Chlorocebus sabaeus SAM and HD domain containing deoxynucleoside triphosphate triphosphohydrolase 1 (SAMHD1)

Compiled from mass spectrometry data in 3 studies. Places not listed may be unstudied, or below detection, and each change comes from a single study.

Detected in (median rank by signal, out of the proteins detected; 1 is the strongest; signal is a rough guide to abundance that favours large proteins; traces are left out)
• COS-7 cells; #1400 of 7900 (1 study)
• Vero E6 cells (Chlorocebus sabaeus with Severe acute respiratory syndrome coronavirus 2); #1500 of 5200 (2 studies, 420 to 2600)
• Vero E6 cells; #1600 of 5100 (2 studies, 400 to 2800)